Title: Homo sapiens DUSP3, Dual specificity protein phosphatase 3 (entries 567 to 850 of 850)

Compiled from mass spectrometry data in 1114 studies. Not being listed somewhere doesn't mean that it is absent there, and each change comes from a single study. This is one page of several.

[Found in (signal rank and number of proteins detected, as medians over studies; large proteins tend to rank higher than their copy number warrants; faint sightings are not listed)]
- NCI-H1568 cells [rank 3300 of 7200 (1 study)]
- vertebra [rank 3000 of 5700 (1 study)]
- TEX cells [rank 3200 of 6800 (1 study)]
- renal proximal tubular epithelial cells [rank 3400 of 7500 (1 study)]
- Kasumi-1 cells [rank 2600 of 4500 (3 studies, 2600 to 3500)]
- bladder cancer cell lines [rank 2800 of 4900 (1 study)]
- bile duct [rank 2700 of 4600 (1 study)]
- SW620 cells [rank 3300 of 6800 (3 studies, 3100 to 4200)]
- SNU-423 cells [rank 3200 of 6600 (1 study)]
- C-28/I2 cells [rank 2500 of 3800 (1 study)]
- HL-60 cells [rank 2800 of 4800 (2 studies, 1600 to 3900)]
- BE(2)-C cells [rank 3400 of 7400 (1 study)]
- HEL cells [rank 2900 of 5500 (1 study)]
- pancreatic cancer cell lines [rank 2400 of 3500 (1 study)]
- LS174T cells [rank 2700 of 4700 (2 studies, 2400 to 3100)]
- pheochromocytoma cells [rank 2400 of 3600 (1 study)]
- patient-derived glioblastoma cells [rank 2500 of 4100 (1 study)]
- HFFF-TERT fibroblasts (Homo sapiens with Human betaherpesvirus 5) [rank 3500 of 7800 (1 study)]
- MDA-MB-468 cells [rank 3000 of 5600 (5 studies, 1700 to 3400)]
- MOLT-4 cells [rank 3000 of 5600 (2 studies, 2500 to 3400)]
- DKFZ-BT40 cells [rank 3000 of 5600 (1 study)]
- MEG-01 cells [rank 3400 of 7300 (2 studies, 3100 to 3800)]
- astrocytes (Homo sapiens with Human immunodeficiency virus 1 with Severe acute respiratory syndrome coronavirus 2) [rank 3100 of 5600 (1 study)]
- epidermis of skin equivalent [rank 2500 of 3700 (1 study)]
- KBM-7 cells [rank 3600 of 7500 (1 study)]
- stratum corneum [rank 2400 of 3500 (1 study)]
- DKFZ-BT66 cells [rank 3100 of 5700 (1 study)]
- stem cell-derived cerebral organoids [rank 3100 of 5600 (1 study)]
- skull bone marrow [rank 2700 of 4300 (1 study)]
- bone marrow plasma cells [rank 2900 of 4900 (2 studies, 2600 to 3300)]
- NALM-6 cells [rank 3800 of 8100 (1 study)]
- LP-1 cells [rank 3800 of 8100 (1 study)]
- A375 cells [rank 3300 of 6000 (12 studies, middle half 2700 to 3500)]
- CD34+ bone marrow cells [rank 2700 of 4100 (1 study)]
- LM2 cells [rank 3700 of 7400 (1 study)]
- pleura [rank 3200 of 5500 (1 study)]
- pluripotent stem cell-derived neurons [rank 2700 of 4100 (1 study)]
- skull [rank 3100 of 5100 (1 study)]
- pericytes [rank 3400 of 6500 (1 study)]
- ME-1 cells [rank 3200 of 5800 (1 study)]
- HFFF-TERT fibroblasts [rank 3600 of 6900 (2 studies, 2000 to 5100)]
- KM12 cells [rank 3500 of 6700 (1 study)]
- occipital artery [rank 2800 of 4200 (1 study)]
- H9 embryonic stem cells [rank 2900 of 4600 (1 study)]
- pluripotent stem cells [rank 3200 of 5600 (1 study)]
- LS1034 cells [rank 3800 of 7900 (1 study)]
- OKF6/TERT1 cells [rank 2800 of 4100 (1 study)]
- NBL-S cells [rank 2700 of 3900 (1 study)]
- HFFF-TERT fibroblasts (Homo sapiens with Vaccinia virus) [rank 3600 of 6900 (2 studies, 2200 to 5100)]
- Flp-In T-REx 293 cells [rank 4000 of 8300 (1 study)]
- enteroids [rank 3500 of 6300 (1 study)]
- induced pluripotent stem cells [rank 3900 of 7900 (10 studies, middle half 2800 to 4100)]
- GP2d cells [rank 3500 of 6200 (1 study)]
- K562 cells [rank 3500 of 6200 (15 studies, middle half 2700 to 4000)]
- MCF7 and T47D cells [rank 3800 of 7400 (1 study)]
- SK-BR-3 cells [rank 3400 of 5600 (1 study)]
- HFFF2 cells (Homo sapiens with Human betaherpesvirus 5) [rank 3700 of 6800 (1 study)]
- Ishikawa cells [rank 3300 of 5400 (2 studies, 2000 to 4600)]
- naive pluripotent stem cells [rank 3000 of 4300 (1 study)]
- NCI-H660 cells [rank 4400 of 9500 (1 study)]
- craniopharyngioma [rank 3300 of 5300 (1 study)]
- A375R cells [rank 3400 of 5600 (1 study)]
- acute myeloid leukemia cells [rank 3000 of 4300 (1 study)]
- HFFF2 cells [rank 3800 of 6700 (1 study)]
- D283 Med cells [rank 4500 of 9600 (1 study)]
- proximal tubular epithelial cells [rank 3700 of 6400 (1 study)]
- T-ALL cells [rank 4000 of 7500 (1 study)]
- giant cell tumor of bone cells [rank 3900 of 7000 (1 study)]
- K029A cells [rank 3800 of 6600 (1 study)]
- trophectoderm-like cells [rank 4400 of 8600 (1 study)]
- transplanted colon organoids [rank 3200 of 4700 (1 study)]
- peripheral blood AML blasts [rank 3500 of 5500 (1 study)]
- PEO1 cells [rank 3700 of 6300 (1 study)]
- colon cancer cells [rank 3700 of 6100 (1 study)]
- OCI-AML3 cells [rank 3700 of 6000 (1 study)]
- lymphoma cell lines [rank 4600 of 9100 (1 study)]
- Ewing sarcoma xenograft tumors (Homo sapiens with Mus musculus) [rank 3700 of 5600 (1 study)]
- UT-7 cells [rank 3800 of 5900 (1 study)]
- SK-N-BE(2) cells (Homo sapiens with Human alphaherpesvirus 3) [rank 3800 of 5600 (1 study)]
- SU.86.86 cells [rank 4500 of 7900 (1 study)]
- OV231 cells [rank 4300 of 7200 (1 study)]
- blastocyst [rank 3800 of 5800 (1 study)]
- PLB-985 cells [rank 3900 of 5900 (1 study)]
- urothelial cells [rank 4400 of 7500 (1 study)]
- osteosarcoma cells [rank 4300 of 7100 (1 study)]
- SET-2 cells [rank 4000 of 5900 (1 study)]
- urothelial cells (Homo sapiens with BK polyomavirus) [rank 4500 of 7500 (1 study)]
- cultured cancer cells [rank 4900 of 8300 (1 study)]
- fibroblasts (Homo sapiens with Human betaherpesvirus 5) [rank 4600 of 6900 (1 study)]
- NCI-H929 cells [rank 5100 of 8500 (1 study)]
- A673 cells [rank 4400 of 6300 (1 study)]
- KYSE-270 cells [rank 5000 of 8300 (1 study)]
- skin tumor [rank 4500 of 6500 (1 study)]
- cultured breast cell line [rank 4600 of 6900 (1 study)]
- metastatic pancreatic ductal adenocarcinoma tumor [rank 4700 of 7000 (1 study)]
- GSC456 glioblastoma stem cells [rank 4700 of 7000 (1 study)]
- OCI-Ly1 cells [rank 5100 of 7900 (1 study)]
- embryoid bodies [rank 5000 of 7200 (1 study)]
- fibroblasts (Homo sapiens with Murine respirovirus) [rank 5100 of 7300 (1 study)]
- RC-K8 cells [rank 5300 of 7800 (1 study)]
- HMy2.C1R cells [rank 5400 of 7700 (1 study)]
- JJN-3 cells [rank 5600 of 8400 (1 study)]
- Merkel cell carcinoma xenograft tumor (Homo sapiens with Mus musculus) [rank 7400 of 11000 (1 study)]

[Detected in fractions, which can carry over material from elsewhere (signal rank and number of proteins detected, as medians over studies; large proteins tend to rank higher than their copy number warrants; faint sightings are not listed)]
- frontal cortex, sarkosyl-insoluble fraction [rank 390 of 2100 (1 study)]
- IMR-90 cells, soluble fraction [rank 830 of 7100 (1 study)]
- middle frontal gyrus, membranes [rank 470 of 1700 (1 study)]
- aorta, whole extract [rank 520 of 2000 (1 study)]
- MDA-MB-231 cells, cytosol [rank 790 of 4200 (1 study)]
- HEK293F cells, cytoplasm [rank 960 of 5700 (1 study)]
- HEK293F cells, cytosol [rank 690 of 2900 (1 study)]
- MIA PaCa-2 cells, soluble fraction [rank 580 of 2000 (1 study)]
- neuroblastoma xenograft, plasma membrane [rank 870 of 4400 (1 study)]
- angular gyrus, Sarkosyl-soluble fraction [rank 850 of 4000 (1 study)]
- spinal cord, synaptoneurosomes [rank 1100 of 5500 (1 study)]
- iPSC-derived motor neurons, synaptosomes [rank 900 of 3300 (1 study)]
- engineered vascular tissue, soluble extract [rank 1400 of 8100 (1 study)]
- MDA-MB-231 cells, nucleus [rank 1100 of 4600 (1 study)]
- angular gyrus, sarkosyl-insoluble fraction [rank 1600 of 7500 (1 study)]
- engineered vascular tissue, ECM-enriched extract (guanidine) [rank 1600 of 7800 (1 study)]
- hippocampus, lysis buffer extract [rank 1200 of 4300 (1 study)]
- foreskin fibroblasts, cytoplasm [rank 1500 of 5900 (1 study)]
- fibroblasts, cytosol [rank 1600 of 6100 (1 study)]
- fibroblasts, cytosol (Homo sapiens with Murine respirovirus) [rank 1500 of 5900 (1 study)]

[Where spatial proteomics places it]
- cytosol [U2OS cells, Flp-In 293 cells, HEK293 cells, SGBS adipocytes, SGBS preadipocytes, THP-1 cells, iNeurons, CFBE41o- cells, A549 cells]

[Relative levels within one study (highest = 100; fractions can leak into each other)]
- soft tissue cancer cell lines 100, autonomic ganglia cancer cell lines 99, kidney cancer cell lines 94, pleura cancer cell lines 86, down to bone cancer cell lines 31
- T47D cells 100, BT-20 cells 82, HCC38 cells 74, MDA-MB-157 cells 69, down to MCF7 cells 52
- foreskin fibroblasts 100, embryoid bodies 72, embryonic stem cells 42
- foreskin fibroblasts 100, embryoid bodies 84, embryonic stem cells 46
- EOL-1 cells 100, KG-1a cells 81, MV4-11 cells 67, MM1 cells 61, down to HL-60 cells 7
- SK-MEL-3 cells 100, G-361 cells 95, SH-4 cells 58, SK-MEL-1 cells 47, down to A375 cells 17
- Kasumi-10 cells 100, COG-LL-394h cells 66, MHH-CALL-4 cells 45, NALM-6 cells 44, down to DND-41 cells 7
- COR-L24 cells 100, TT cells 85, SU.86.86 cells 30, KYSE-270 cells 22
- SK-N-AS cells 100, HEK293T cells 94, CAL-33 cells 76, Jurkat cells 26
- U2OS cells 100, RPE1 cells 77, HEK293T cells 62, HCT116 cells 37
- HLE cells 100, Hep3B cells 99, HLF cells 79, Huh7 cells 78, down to HuH-1 cells 25
- SK-MEL-2 cells 100, LPS141 cells 75, BLM cells 73, SK-MEL-147 cells 64, down to K562 cells 20
- Panc 10.05 cells 100, MIA PaCa-2 cells 69, HPAC cells 66, SW1990 cells 62, down to PANC-1 cells 45
- HepG2 cells 100, U2OS cells 80, GAMG cells 71, RKO cells 49, down to K562 cells 9
- HLE cells 100, Hep3B cells 98, HLF cells 78, Huh7 cells 78, down to HuH-1 cells 25
- NCI-H23 cells culture medium 100, NCI-H1975 cells culture medium 93, NCI-H1437 cells culture medium 40
- SH-SY5Y cells 100, NBL-S cells 33
- JHOC-5 cells 100, IGROV1 cells 59, SK-OV-3 cells 54, KURAMOCHI cells 40, down to OVSAHO cells 22
- fractions of neural stem cells: cytosol 100, whole 89, nucleus 31
- NOMO-1 cells 100, MOLM-16 cells 54, K562 cells 43
- MDA-MB-231 cells 100, BT-549 cells 22, MCF10A cells 6

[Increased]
- human 22Rv1 prostate cancer cells | PeS-9 (4 µM, 48 h) vs DMSO vehicle | 1.5x (n=3)
- human A375 melanoma cells | auranofin vs untreated control | 1.5x (n=3)
- human A549 lung carcinoma cells | cisplatin vs dimethylformamide vehicle | 1.6x (n=5)
- chromatin fraction of human BLaER1 cells | 24 h after induction vs uninduced, both DMSO vehicle | 2.9x (n=3)
- blood plasma fractions of elderly patients after depletion of abundant proteins | activated platelet-rich plasma vs platelet-poor plasma | 15x (n=32)
- high-abundance-protein-depleted serum from adult humans | COVID-19 patients vs healthy controls | 1.4x (n=7)
- human Calu-3 cells | SARS-CoV-2 infection (24 h) vs mock | 1.6x (n=3)
- human cerebral organoids derived from stem cells | day 120 vs day 0 of differentiation | 1.4x (n=4)
- differentiated epithelial cells of human colon organoids grown in vitro vs stem cells of human colon organoids grown in vitro | differentiated cells vs stem cells | 1.5x (n=3)
- 10-week cortical organoids differentiated from human induced pluripotent stem cells vs human induced pluripotent stem cells (UCLiOO017-A-1 line) | cortical organoids (IDMA medium) vs undifferentiated iPSCs | 3.1x (n=3)
- embryoid bodies differentiated from human hi12 iPSCs vs human hi12 induced pluripotent stem cells | embryoid bodies vs iPSCs | 1.7x (n=3)
- embryoid bodies differentiated from human H9 embryonic stem cells vs human H9 embryonic stem cells | embryoid body differentiation vs undifferentiated stem cells | 1.7x (n=3)
- embryoid bodies differentiated from human HS980 embryonic stem cells vs human HS980 embryonic stem cells | embryoid body differentiation vs undifferentiated stem cells | 1.7x (n=3)
- human HCC827 lung adenocarcinoma cells | gefitinib-resistant HCC827/GR vs parental HCC827 | 4.3x (n=3)
- human HCT116 cells with auxin-inducible degron-tagged UPF1 | auxin-induced UPF1 depletion (24 h) vs DMSO | 1.6x (n=4)
- human HCT116 colorectal cancer cells | CSC-enriched spheroids in serum-free 3D culture vs adherent parental cells in serum-containing medium | 3.6x (n=3)
- human HEK293T cells | chronic heat stress 39 °C for 4 days vs 37 °C, Hsp90α knockout | 1.9x (n=3)
- human HEK293T cells | chronic heat stress 39 °C for 4 days vs 37 °C, Hsp90β knockout | 1.6x (n=3)
- human induced pluripotent stem cells undergoing hepatogenic differentiation | day 12 of hepatogenic differentiation vs day 0 undifferentiated | 3.9x (n=4)
- human induced pluripotent stem cells undergoing hepatogenic differentiation | day 12 of HC3X differentiation vs day 0 undifferentiated | 4.5x (n=4)
- human induced pluripotent stem cells undergoing hepatogenic differentiation | day 20 of HC3X differentiation vs day 0 undifferentiated | 4.9x (n=4)
- human HL-60 acute myeloid leukemia cells | venetoclax-azacitidine resistant subline vs parental | 12x (n=4)
- human HT-1080 fibrosarcoma cells | miR-940 overexpression vs control pre-miR transfection | 1.5x (n=4)
- human hTERT RPE-1 retinal pigment epithelial cells | ionizing radiation-induced senescence vs proliferating cells | 1.8x (n=4)
- human Huh7.5 hepatoma cells transduced with lentivirus | dengue virus 2 infection vs mock, in empty-vector control cells | 1.9x (n=5)
- NP-40-insoluble fraction of human IMR90 lung fibroblasts | replicative senescent vs proliferative | 1.9x (n=4)
- NP-40-insoluble fraction of human IMR90 lung fibroblasts | replicative senescent vs proliferative, both ATP-supplemented | 1.7x (n=4)
- NP-40-soluble fraction of human IMR90 lung fibroblasts | replicative senescent vs proliferative, both ATP-supplemented | 1.5x (n=4)
- proliferative early-passage human IMR90 lung fibroblasts | Inflachromene (5 days) vs untreated | 1.9x (n=3)
- human IMR90 lung fibroblasts | replicative senescence vs proliferative cells | 1.6x (n=4)
- induced hepatocytes differentiated from human iPSCs in culture vs human induced pluripotent stem cells | induced hepatocytes vs iPSCs, both control | 1.8x (n=5)
- human hiPSC-derived Ngn2-induced neurons vs human hiPSCs | Ngn2-induced neurons (18 days) vs hiPSCs | 4.3x (n=2)
- H9 human embryonic stem cells differentiating into induced neurons by NGN2 induction | day 4 vs day 0 of neuronal differentiation | 1.4x (n=2)
- H9 human embryonic stem cells differentiating into induced neurons by NGN2 induction | day 8 vs day 0 of neuronal differentiation | 1.6x (n=2)
- H9 human embryonic stem cells differentiating into induced neurons by NGN2 induction | day 10 vs day 0 of neuronal differentiation | 1.5x (n=2)
- H9 human embryonic stem cells differentiating into induced neurons by NGN2 induction | day 12 vs day 0 of neuronal differentiation | 1.5x (n=2)
- human iPSC-derived NGN2-induced glial-free excitatory neurons (igNeurons) differentiated from iPSCs | 9 days of differentiation vs undifferentiated iPSCs | 6.9x (n=3)
- human iPSC-derived NGN2-induced glial-free excitatory neurons (igNeurons) differentiated from iPSCs | day 40 neurons vs undifferentiated iPSCs | 8.6x (n=3)
- human iPSC-derived cells carrying doxycycline-inducible NGN2, cultured feeder-free | day 7 of neuronal induction vs undifferentiated iPSCs | 2.6x (n=3)
- human iPSC-derived cells carrying doxycycline-inducible NGN2, cultured feeder-free | day 14 of neuronal induction vs undifferentiated iPSCs | 2.6x (n=3)
- human iPSC-derived cardiomyocytes | day 60 vs day 5 of maturation, wild type | 7.1x (n=3)
- human iPSC-derived cardiomyocytes | day 60 vs day 5 of maturation, cTnC D65A mutant | 5x (n=3)
- human iPSC-derived endothelial cells vs human induced pluripotent stem cells | iPSC-derived endothelial cells (day 21) vs undifferentiated iPSCs | 3.4x (n=3)
- human induced pluripotent stem cells differentiated into keratinocytes in culture | day 17 of differentiation vs day 0 | 4.2x (n=5)
- human KOLF2.1J iPSCs differentiated into neurons in culture | day 7 of neuronal differentiation vs undifferentiated iPSCs | 2.3x (n=5)
- human KOLF2.1J iPSCs differentiated into neurons in culture | day 10 of neuronal differentiation vs undifferentiated iPSCs | 5.4x (n=5)
- human KOLF2.1J iPSCs differentiated into neurons in culture | day 14 of neuronal differentiation vs undifferentiated iPSCs | 6.7x (n=5)
- human KOLF2.1J iPSCs differentiated into neurons in culture | day 21 of neuronal differentiation vs undifferentiated iPSCs | 7.2x (n=5)
- human KOLF2.1J iPSCs differentiated into neurons in culture | day 28 of neuronal differentiation vs undifferentiated iPSCs | 6.6x (n=5)
- human Ff-I01 iPSCs differentiated into hepatocyte-like cells in 2D culture | day 13 of differentiation vs day 0 iPSCs | 1.4x (n=3)
- human Ff-I01 iPSCs differentiated into hepatocyte-like cells in 2D culture | day 21 of differentiation vs day 0 iPSCs | 3.7x (n=3)
- human jejunal enteroids derived from adult stem cells | apical-out suspension culture vs Matrigel culture, both in differentiation medium for 6 days | 2.4x (n=4)
- human K562 chronic myeloid leukemia cells and their imatinib-resistant derivative ImR | imatinib-resistant ImR vs parental K562, both drug-free | 1.7x (n=4)
- human LNCaP cells grown in charcoal-stripped serum medium | 10 nM R1881 vs ethanol vehicle | 1.5x (n=3)
- human LUHMES cells differentiated towards neurons in culture | day 15 of differentiation vs day 0, wild type | 2.6x (n=3)
- human MCF10A cells | TGF-β1 (10 days) vs untreated | 1.7x (n=2)
- human MCF7 breast cancer cells | tamoxifen-resistant (TAMR) vs parental, both serum-starved and unstimulated | 1.7x (n=3)
- human MD55A3 melanoma cells | IFNγ (250 U/ml, 48 h) vs untreated | 3.5x (n=2)
- human MDA-MB-231 breast cancer cells | palbociclib (7 days) vs DMSO, in serum-containing medium | 1.4x (n=2)
- human MDA-MB-231 breast cancer cells | palbociclib (7 days) vs DMSO, serum-free medium for the last 24 h | 1.7x (n=3)
- human MDA-MB-231 breast cancer cells vs human MCF-10A breast epithelial cells | MDA-MB-231 triple-negative breast cancer cells vs non-tumorigenic MCF-10A cells | 17x (n=9)
- human MO3.13 oligodendroglial cell line | PMA vs untreated | 1.7x (n=3)
- 3D neural stem cell spheroids derived from human SBAD2 iPSCs by neural induction vs human SBAD2 induced pluripotent stem cells | day 21 neural stem cells vs day 0 iPSCs | 1.8x (n=5)
- human OCI-Ly18 diffuse large B cell lymphoma cells | EZH2 inhibitor vs DMSO | 1.6x (n=4)
- human OCI-Ly18 diffuse large B cell lymphoma cells | DOT1L inhibitor plus EZH2 inhibitor vs DMSO | 1.7x (n=4)
- human PANC-1 pancreatic cancer cells | RMC-7977 (168 h) vs DMSO | 1.7x (n=3)
- formalin-fixed paraffin-embedded pancreas tissue from people | pancreatic ductal adenocarcinoma vs normal | 1.5x (n=9)
- human pancreatic ductal adenocarcinoma cells | sotorasib (5 days) vs DMSO | 1.5x (n=3)
- human PC3 prostate cancer cells vs human RWPE-1 benign prostate epithelial cells | PC3 prostate cancer cells vs benign RWPE-1 cells, both in MEM | 2x (n=3)
- human RD embryonal rhabdomyosarcoma cells | STAU1 knockdown vs control | 2.1x (n=3)
- human RPE1 cells arrested in G1 with palbociclib | palbociclib alone (enlarged) vs palbociclib plus Torin1 for 6 days | 1.7x (n=3)
- human RPTEC/TERT1 renal proximal tubular epithelial cells | FLCN knockout vs FLCN wild-type | 1.9x (n=3)
- human SH-SY5Y neuroblastoma cells | retinoic acid (7 days) vs vehicle | 1.8x (n=3)
- human SH-SY5Y neuroblastoma cells | differentiated vs undifferentiated, wild type | 1.5x (n=3)
- human SH-SY5Y neuroblastoma cells | FT671 vs DMSO, undifferentiated | 2.3x (n=3)
- human SH-SY5Y neuroblastoma cells | retinoic acid then retinoic acid plus TPA in 10% FBS for 6 days vs undifferentiated | 1.5x (n=3)
- human SH-SY5Y neuroblastoma cells | retinoic acid in 3% FBS for 6 days vs undifferentiated | 1.6x (n=3)
- human SH-SY5Y neuroblastoma cells | retinoic acid then retinoic acid plus TPA in 3% FBS for 6 days vs undifferentiated | 1.7x (n=3)
- human SH-SY5Y neuroblastoma cells | differentiation for 10 days vs undifferentiated, wild type | 2x (n=3)
- human pluripotent stem cells differentiating into cerebral organoids | 8 days vs 0 min of differentiation | 1.3x (n=4)
- human SUM159 breast cancer cells | MZ1-resistant vs parental | 1.5x (n=4)
- human SW1222 colorectal cancer cells | hypoxia vs normoxia, both at pH 6.4 | 1.5x (n=3)
- secreted proteins in culture medium of human WI-26 fibroblasts | GRASP55 knockout vs wild type | 1.5x (n=4)

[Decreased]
- human 22Rv1 prostate cancer cells vs human RWPE-1 benign prostate epithelial cells | 22Rv1 prostate cancer cells vs benign RWPE-1 cells, both in MEM | 1.5x (n=3)
- extracellular vesicles isolated from human amniotic fluid | term vs second trimester gestation | 1.6x (n=6)
- angular gyrus of human brain, sarkosyl-insoluble fraction | Alzheimer's disease vs age-matched controls | 2.1x (n=44)
- human C3A hepatocellular carcinoma cells | 3D culture vs 2D culture | 1.7x (n=3)
- human neocortex-derived neuroepithelial stem cell cultures | 30 days of differentiation vs undifferentiated stem cells | 1.9x (n=3)
- human neocortex-derived neuroepithelial stem cell cultures | 60 days of differentiation vs undifferentiated stem cells | 2.8x (n=3)
- human neocortex-derived neuroepithelial stem cell cultures | 90 days of differentiation vs undifferentiated stem cells | 2.1x (n=3)
- laser-microdissected epithelial cells from human fallopian tube lesions and high-grade serous carcinoma | STIL vs FOXJ1-negative epithelium | 2x (n=8)
- frontal cortex tissue homogenates from human donors | Alzheimer's disease (Braak 4-6) vs non-demented controls (Braak 0-3) | 2x (n=30)
- frontal cortex tissue homogenates from human donors | cerebral amyloid angiopathy vs non-demented controls (Braak 0-3) | 2.6x (n=5)
- human HEK293T cells | cPDS vs untreated | 1.6x (n=5)
- hepatic progenitor cells (day 9 of differentiation) derived from human embryonic stem cells | HNF4A DNA-binding domain deletion vs wild type, at day 9 | 1.6x (n=4)
- human HMC3 microglial cells | Torin2 (24 h) vs DMSO | 1.7x (n=3)
- human induced pluripotent stem cells 201B7 vs human dermal fibroblasts HDF1388 in culture | iPSC 201B7 vs parental dermal fibroblasts | 5.4x (n=3)
- infrarenal abdominal aorta tissue from human adults | aneurysm tissue without thrombus vs control aorta | 4.6x (n=5)
- human induced pluripotent stem cells differentiated into keratinocytes in culture | passage 0 vs day 17 of differentiation | 1.5x (n=5)
- human K029A melanoma cells | chronic BRAF-inhibitor resistant vs parental, both DMSO-treated | 3.4x (n=3)
- formalin-fixed paraffin-embedded liver tissue from patients with hepatocellular carcinoma | lymphocyte-rich hepatocellular carcinoma vs adjacent normal tissue | 1.6x (n=13)
- RIPA-soluble protein fraction of human liver tissue | severe alcohol-related hepatitis vs healthy liver | 1.7x (n=11)
- early-stage non-small cell lung cancer tumours | large cell neuroendocrine carcinoma vs adenocarcinoma | 1.3x (n=10)
- human MHH-ES-1 Ewing sarcoma cells with doxycycline-inducible EWSR1-FLI1 shRNA | doxycycline-induced EWSR1-FLI1 knockdown vs untreated | 2.3x (n=3)
- human ReNcell neural stem cells differentiated into neurons | day 18 vs day 0 of neuronal induction, 3D culture | 1.6x (n=2)
- in vitro differentiated human SGBS adipocytes | 10 µM TBBPA vs DMSO (8 days) | 1.5x (n=4)
- human THP-1 cells | Semliki Forest virus infection vs mock | 1.7x (n=4)

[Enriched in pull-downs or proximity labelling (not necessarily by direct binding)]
- streptavidin pull-downs from human HEK293 cells | BirA*Flag-tLT330 pull-down vs BirA*Flag alone | 3.4x (n=3)
- streptavidin pull-downs of biotinylated proteins from human HEK293T cells expressing miniTurbo fusions | ZNF746 miniTurbo pull-down (DMSO) vs NLS-miniTurbo control | quantified only in ZNF746 DMSO (n=3)

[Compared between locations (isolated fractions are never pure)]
- Homo sapiens | primary adipocytes vs stromal vascular fraction | 1.6x higher (n=7)
- guanidine-HCl extracts of thoracic aortic aneurysm tissue from patients | anion exchange late peak vs protein extract | 11x lower (n=3)
- guanidine-HCl extracts of thoracic aortic aneurysm tissue from patients | anion exchange early peak vs protein extract | 8.8x lower (n=3)
- guanidine-HCl extracts of thoracic aortic aneurysm tissue from patients | heparin cation exchange peak vs protein extract | 5.8x lower (n=4)
- extracellular vesicles isolated by density gradient from postmortem brain tissue of individuals with Alzheimer's disease | density fraction 4 (endo-lysosomal-enriched EVs) vs fraction 1 (plasma membrane-enriched EVs) | 1.7x higher (n=8)
- archival FFPE triple-negative breast cancer tissue, laser-microdissected cellular neighborhoods | immune-enriched vs tumor-enriched cellular neighborhood | 2.8x higher (n=4)
- Homo sapiens CD4+ T cells | nucleus vs cytosol, resting cells | 5x lower (n=3)
- Homo sapiens CD4+ T cells | membrane/organelle fraction vs cytosol, resting cells | 3.4x lower (n=3)
- cortical brain tissue of healthy adult humans | isolated cerebral vessels vs bulk cortical tissue | 7.1x lower (n=4)
- Homo sapiens | embryonic stem cells vs foreskin fibroblasts | quantified only in Fibroblasts (n=3)
- laser-capture microdissected formalin-fixed lung tissue from humans | fibroblastic foci vs IPF alveoli | 2.6x higher (n=12)
- Homo sapiens | foreskin fibroblasts vs H9 embryonic stem cells | 2.4x higher (n=3)
- Homo sapiens | foreskin fibroblasts vs HS980 embryonic stem cells | 2.1x higher (n=3)
- Homo sapiens HEK293F cells | nuclear fraction vs cytoplasmic fraction | 4.8x lower (n=4)
- Homo sapiens | hepatic stellate cells vs hepatocytes | 4.3x lower (n=3)
- Homo sapiens | HLE cells vs PH5CH hepatocytes | 2.4x higher (n=3)
- Homo sapiens | HUVECs vs iPSCs | 4.5x higher (n=3)
- Homo sapiens | hiPS cells vs HEK293 cells, both carrying inducible KRAB-dCas9 | 2.7x lower (n=3)
- Homo sapiens | KURAMOCHI vs OVSAHO cells | 1.9x higher (n=6)
- human neural stem cells | nucleus vs whole cell input | 2.6x lower (n=4)
- human neural stem cells | nucleus vs cytosol | 3.2x lower (n=4)
- Homo sapiens | hSYN1::dTomato+ neurons vs SOX2::EGFP+ progenitors at day 60 | 1.3x higher (n=3)
- Homo sapiens | stroma vs tumor epithelium | 1.9x higher (n=15)
- Homo sapiens | skull vs pelvis | 1.6x higher (n=15)
- Homo sapiens trophectoderm stem cells | extruded nanovesicles vs whole cell lysate | 3.2x lower (n=5)
- Homo sapiens | type 2 vs type 1 fibres, before training | 1.6x higher (n=5)

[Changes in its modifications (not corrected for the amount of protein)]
- K50 ubiquitylation (GlyGly on lysine) (P51452): left atrial appendage tissue of patients undergoing cardiac valve surgery | atrial fibrillation vs sinus rhythm | 2x higher (n=3)
- Y38 phosphotyrosine (P51452): human TMD8 lymphoma cells expressing BTK | BTK L528W vs wild-type BTK, both DMSO-treated | 2x lower (n=2)
- Y38 phosphotyrosine (P51452): human TMD8 lymphoma cells expressing BTK | pirtobrutinib vs DMSO in wild-type BTK cells | 2.2x lower (n=2)
- Y38 phosphotyrosine (P51452): human TMD8 lymphoma cells expressing BTK | pirtobrutinib vs DMSO in BTK L528W cells | 1.9x lower (n=3)